TCDM_10080, Obg-like ATPase 1, Trypanosoma cruzi

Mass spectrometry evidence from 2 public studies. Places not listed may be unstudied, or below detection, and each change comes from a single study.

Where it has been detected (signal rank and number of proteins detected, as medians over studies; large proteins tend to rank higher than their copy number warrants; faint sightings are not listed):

cultured cells: no. 900 of 3400 (2 studies, 400 to 1400)
cultured cells (Trypanosoma cruzi with Rattus norvegicus): no. 1000 of 3100 (1 study)

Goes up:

amastigotes vs epimastigotes [Trypanosoma cruzi Sylvio X10 amastigotes purified from infected H9-C2 cardiomyocyte cultures vs Trypanosoma cruzi Sylvio X10 epimastigotes from axenic culture]: 1.7x (n=4)
cell-derived trypomastigotes vs epimastigotes [Trypanosoma cruzi Sylvio X10 cell culture-derived trypomastigotes from infected H9-C2 cardiomyocyte cultures vs Trypanosoma cruzi Sylvio X10 epimastigotes from axenic culture]: 1.9x (n=4)